# LPC 12:0

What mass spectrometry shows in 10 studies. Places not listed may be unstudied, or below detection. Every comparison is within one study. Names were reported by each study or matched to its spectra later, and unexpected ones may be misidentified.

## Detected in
head (Drosophila melanogaster) [1 study]
jejunum lumen (Homo sapiens) [1 study]
blood serum (Homo sapiens) [1 study]
MCF-7 cells (Homo sapiens) [1 study]
lung airways (Mus musculus) [1 study]
white adipose tissue (Myotis lucifugus) [1 study]
liver (Rattus norvegicus) [1 study]

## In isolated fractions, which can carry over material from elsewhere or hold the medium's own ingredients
corpus luteum, lipid droplets (Bos taurus) [1 study]

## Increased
lauric acid-rich diet vs normal chow, both with vehicle, in plasma of female mice with experimental autoimmune encephalomyelitis: 980-fold (n=9)
low vs high oleic acid diet, both with vehicle, in blood plasma of B16F10 melanoma-bearing C57BL/6 mice: 270-fold (n=6)